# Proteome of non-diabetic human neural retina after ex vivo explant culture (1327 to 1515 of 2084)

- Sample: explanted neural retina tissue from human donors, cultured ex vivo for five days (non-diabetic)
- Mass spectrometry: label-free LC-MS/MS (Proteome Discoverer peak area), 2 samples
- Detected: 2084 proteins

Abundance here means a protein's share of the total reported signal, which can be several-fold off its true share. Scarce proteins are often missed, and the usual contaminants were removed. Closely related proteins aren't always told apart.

Gene name	Protein	Share (ppm)	Found in
LNPK	Endoplasmic reticulum junction formation protein lunapark	33	1/2
CSE1L	Exportin-2	33	2/2
RBX1	E3 ubiquitin-protein ligase RBX1	33	1/2
UGGT1	UDP-glucose:glycoprotein glucosyltransferase 1	33	1/2
DUSP3	Dual specificity protein phosphatase 3	33	2/2
IPO7	Importin-7	33	1/2
MPDU1	Mannose-P-dolichol utilization defect 1 protein	33	1/2
ARHGAP1	Rho GTPase-activating protein 1	33	2/2
ACAA2	3-ketoacyl-CoA thiolase, mitochondrial	33	1/2
TPP1	Tripeptidyl-peptidase 1	33	1/2
NDUFC2	NADH dehydrogenase [ubiquinone] 1 subunit C2	33	2/2
PSMD6	26S proteasome non-ATPase regulatory subunit 6	33	2/2
DLG1	Disks large homolog 1	33	1/2
RPS19	Small ribosomal subunit protein eS19	33	2/2
FKBP8	Peptidyl-prolyl cis-trans isomerase FKBP8	32	2/2
ALDH16A1	Aldehyde dehydrogenase family 16 member A1	32	2/2
CDK5	Cyclin-dependent kinase 5	32	2/2
ATL3	Atlastin-3	32	1/2
CDH2	Cadherin-2	32	1/2
ADAR	Double-stranded RNA-specific adenosine deaminase	32	1/2
TAGLN	Transgelin	32	1/2
NAPRT	Nicotinate phosphoribosyltransferase	32	1/2
FAHD1	Oxaloacetate tautomerase FAHD1, mitochondrial	32	1/2
GOLPH3	Golgi phosphoprotein 3	32	1/2
AAK1	AP2-associated protein kinase 1	32	1/2
PGM5	Phosphoglucomutase-like protein 5	32	2/2
MTHFD1	C-1-tetrahydrofolate synthase, cytoplasmic	32	2/2
TOM1	Target of Myb1 membrane trafficking protein	31	2/2
NUDC	Nuclear migration protein nudC	31	1/2
CPNE6	Copine-6	31	2/2
DERA	Deoxyribose-phosphate aldolase	31	1/2
STRAP	Serine-threonine kinase receptor-associated protein	31	2/2
RUFY3	Protein RUFY3	31	2/2
TARS3	Threonine--tRNA ligase 2, cytoplasmic	31	2/2
SLC4A10	Sodium-driven chloride bicarbonate exchanger	31	1/2
CAMK1D	Calcium/calmodulin-dependent protein kinase type 1D	31	2/2
HLA-B	HLA class I histocompatibility antigen, B alpha chain	30	1/2
TKFC	Triokinase/FMN cyclase	30	2/2
STK39	STE20/SPS1-related proline-alanine-rich protein kinase	30	1/2
CNPY2	Protein canopy homolog 2	30	1/2
CRIP2	Cysteine-rich protein 2	30	1/2
RPL35	Large ribosomal subunit protein uL29	30	1/2
HLA-A	HLA class I histocompatibility antigen, A alpha chain	30	1/2
HLA-C	HLA class I histocompatibility antigen, C alpha chain	30	1/2
MYDGF	Myeloid-derived growth factor	30	2/2
DDX3Y	ATP-dependent RNA helicase DDX3Y	30	2/2
ASMTL	Probable bifunctional dTTP/UTP pyrophosphatase/methyltransferase protein	30	2/2
YBX1	Y-box-binding protein 1	30	2/2
EHD4	EH domain-containing protein 4	30	1/2
ZNF512	Zinc finger protein 512	30	1/2
IDI1	Isopentenyl-diphosphate Delta-isomerase 1	30	1/2
AHNAK2	Protein AHNAK2	30	1/2
IGHA1	Immunoglobulin heavy constant alpha 1	30	1/2
SNRPA	U1 small nuclear ribonucleoprotein A	30	1/2
UCHL5	Ubiquitin carboxyl-terminal hydrolase isozyme L5	29	2/2
EIF3B	Eukaryotic translation initiation factor 3 subunit B	29	2/2
PSPH	Phosphoserine phosphatase	29	2/2
GPX1	Glutathione peroxidase	29	2/2
HDHD2	Haloacid dehalogenase-like hydrolase domain-containing protein 2	29	1/2
THUMPD1	THUMP domain-containing protein 1	29	2/2
EIF3A	Eukaryotic translation initiation factor 3 subunit A	29	2/2
RGN	Regucalcin	29	1/2
TOMM40	Mitochondrial import receptor subunit TOM40 homolog	29	1/2
VARS1	Valine--tRNA ligase	29	2/2
SCP2	Sterol carrier protein 2	29	2/2
ITGB1	Integrin beta-1	29	1/2
BRP44	Brain protein 44	29	1/2
EIF4G1	Eukaryotic translation initiation factor 4 gamma 1	29	2/2
GCSH	Glycine cleavage system H protein, mitochondrial	28	1/2
PRPSAP1	Phosphoribosyl pyrophosphate synthase-associated protein 1	28	2/2
PARVA	Alpha-parvin	28	1/2
NIPSNAP3A	Protein NipSnap homolog 3A	28	1/2
DPP3	Dipeptidyl peptidase 3	28	1/2
NAPG	Gamma-soluble NSF attachment protein	28	1/2
CADM4	Cell adhesion molecule 4	28	1/2
RAB6C	Ras-related protein Rab-6C	28	2/2
RPL37A	60S ribosomal protein L37a	28	2/2
COPA	Coatomer subunit alpha	28	2/2
HARS2	Probable histidine--tRNA ligase, mitochondrial	27	1/2
SLC4A7	Sodium bicarbonate cotransporter 3	27	2/2
DECR1	2,4-dienoyl-CoA reductase [(3E)-enoyl-CoA-producing], mitochondrial	27	2/2
LRRC47	Leucine-rich repeat-containing protein 47	27	2/2
ACADM	Medium-chain specific acyl-CoA dehydrogenase, mitochondrial	27	2/2
BCAP31	B-cell receptor-associated protein 31	27	2/2
SQSTM1	Sequestosome-1	27	2/2
ILVBL	2-hydroxyacyl-CoA lyase 2	27	2/2
RARS1	Arginine--tRNA ligase, cytoplasmic	27	2/2
NDP	Norrin	27	1/2
BPNT1	3'(2'),5'-bisphosphate nucleotidase 1	27	1/2
SNX12	Sorting nexin-12	27	2/2
POLR2A	DNA-directed RNA polymerase	27	1/2
PEF1	Peflin	27	1/2
ANP32B	Acidic leucine-rich nuclear phosphoprotein 32 family member B	27	1/2
NUP205	Nuclear pore complex protein Nup205	27	2/2
PIN1	Peptidyl-prolyl cis-trans isomerase NIMA-interacting 1	27	2/2
KPNA6	Importin subunit alpha-7	27	2/2
COPS6	COP9 signalosome complex subunit 6	27	2/2
BIN1	Myc box-dependent-interacting protein 1	27	1/2
DYNLT3	Dynein light chain Tctex-type 3	26	1/2
M6PR	Cation-dependent mannose-6-phosphate receptor	26	1/2
DDX18	ATP-dependent RNA helicase DDX18	26	1/2
EHD3	EH domain-containing protein 3	26	1/2
GDAP1	Ganglioside-induced differentiation-associated protein 1	26	2/2
VWF	von Willebrand factor	26	1/2
UBE4A	Ubiquitin conjugation factor E4 A	26	1/2
ACAT2	Acetyl-CoA acetyltransferase, cytosolic	26	2/2
EML2	Echinoderm microtubule-associated protein-like 2	26	1/2
HMGB3	High mobility group protein B3	26	1/2
NDUFA7	NADH dehydrogenase [ubiquinone] 1 alpha subcomplex subunit 7	26	2/2
ATIC	Bifunctional purine biosynthesis protein ATIC	26	2/2
NAGK	N-acetyl-D-glucosamine kinase	26	1/2
NUCKS1	Nuclear ubiquitous casein and cyclin-dependent kinase substrate 1	26	1/2
MYO1C	Unconventional myosin-Ic	26	2/2
PSPC1	Paraspeckle component 1	25	2/2
BAG3	BAG family molecular chaperone regulator 3	25	1/2
RBM39	RNA-binding protein 39	25	1/2
GNG2	Guanine nucleotide-binding protein G(I)/G(S)/G(O) subunit gamma-2	25	2/2
TMED2	Transmembrane emp24 domain-containing protein 2	25	1/2
CRKL	Crk-like protein	25	1/2
CDK5RAP3	CDK5 regulatory subunit-associated protein 3	25	2/2
FEN1	Flap endonuclease 1	25	1/2
IMPDH2	Inosine-5'-monophosphate dehydrogenase 2	25	2/2
SUPT16H	FACT complex subunit SPT16	25	1/2
HMOX2	Heme oxygenase 2	25	1/2
SNCA	Alpha-synuclein	25	2/2
KIF2A	Kinesin-like protein KIF2A	25	1/2
GPD1L	Glycerol-3-phosphate dehydrogenase 1-like protein	25	1/2
RPS29	Small ribosomal subunit protein uS14	25	2/2
ATOX1	Copper transport protein ATOX1	25	1/2
SLC44A2	Choline transporter-like protein 2	25	1/2
SNX3	Sorting nexin-3	24	2/2
MTX2	Metaxin-2	24	2/2
ORM1	Alpha-1-acid glycoprotein 1	24	1/2
SHMT1	Serine hydroxymethyltransferase, cytosolic	24	1/2
PACSIN3	Protein kinase C and casein kinase substrate in neurons protein 3	24	1/2
ALDH1L1	Cytosolic 10-formyltetrahydrofolate dehydrogenase	24	1/2
GTF2I	General transcription factor II-I	24	2/2
HDAC2	Histone deacetylase 2	24	2/2
RPA1	Replication protein A 70 kDa DNA-binding subunit	24	1/2
PRMT1	Protein arginine N-methyltransferase 1	24	2/2
CTNNA1	Catenin alpha-1	24	2/2
KARS1	Lysine--tRNA ligase	24	2/2
PRPSAP2	Phosphoribosyl pyrophosphate synthase-associated protein 2	24	2/2
CES1	Liver carboxylesterase 1	24	2/2
ASRGL1	Isoaspartyl peptidase/L-asparaginase	24	1/2
LUC7L2	Putative RNA-binding protein Luc7-like 2	24	2/2
TIMM9	Mitochondrial import inner membrane translocase subunit Tim9	24	2/2
CAMK1	Calcium/calmodulin-dependent protein kinase type 1	24	1/2
BDH1	D-beta-hydroxybutyrate dehydrogenase, mitochondrial	24	2/2
HSBP1	Heat shock factor-binding protein 1	24	2/2
ECH1	Delta(3,5)-Delta(2,4)-dienoyl-CoA isomerase, mitochondrial	24	1/2
TRAPPC3	Trafficking protein particle complex subunit 3	24	2/2
CALU	Calumenin	23	1/2
GALE	UDP-galactose-4-epimerase	23	1/2
DNAJC11	DnaJ homolog subfamily C member 11	23	2/2
SSRP1	FACT complex subunit SSRP1	23	1/2
OARD1	O-acetyl-ADP-ribose deacetylase 1	23	2/2
HMOX1	Heme oxygenase 1	23	1/2
KLC1	Kinesin light chain 1	23	2/2
CNGB1	Cyclic nucleotide-gated channel beta-1	23	1/2
TSFM	Elongation factor Ts, mitochondrial	23	2/2
API5	Apoptosis inhibitor 5	23	1/2
RRAS	Ras-related protein R-Ras	23	1/2
OPCML	Opioid-binding protein/cell adhesion molecule	22	2/2
SEC23B	Protein transport protein Sec23B	22	1/2
SEC23A	Protein transport protein Sec23A	22	1/2
HYI	Putative hydroxypyruvate isomerase	22	1/2
PPP2R5D	Serine/threonine-protein phosphatase 2A 56 kDa regulatory subunit delta isoform	22	1/2
PPP2R5C	Protein phosphatase 2, regulatory subunit B', gamma isoform	22	1/2
SNU13	NHP2-like protein 1	22	1/2
PCP4	Calmodulin regulator protein PCP4	22	1/2
SULT1A1	Sulfotransferase 1A1	22	1/2
VTA1	Chromosome 6 open reading frame 55, isoform CRA_b	22	2/2
CNTFR	Ciliary neurotrophic factor receptor subunit alpha	22	1/2
EHD1	EH domain-containing protein 1	22	1/2
SNRPF	Small nuclear ribonucleoprotein F	22	2/2
DNAJB1	DnaJ homolog subfamily B member 1	22	2/2
PTN	Pleiotrophin	22	1/2
LSM2	U6 snRNA-associated Sm-like protein LSm2	22	2/2
BZW1	eIF5-mimic protein 2	22	1/2
PTGR1	Prostaglandin reductase 1	22	2/2
MBD1	Methyl-CpG-binding domain protein 1	22	1/2
CLINT1	Clathrin interactor 1	22	1/2
APOO	Apolipoprotein O	22	1/2
TPD52	Tumor protein D52	22	1/2
FMN2	Formin-2	22	1/2
CTNND1	Catenin delta-1	22	2/2
TXNRD1	Thioredoxin reductase 1, cytoplasmic	22	2/2
TMEM205	Transmembrane protein 205	22	1/2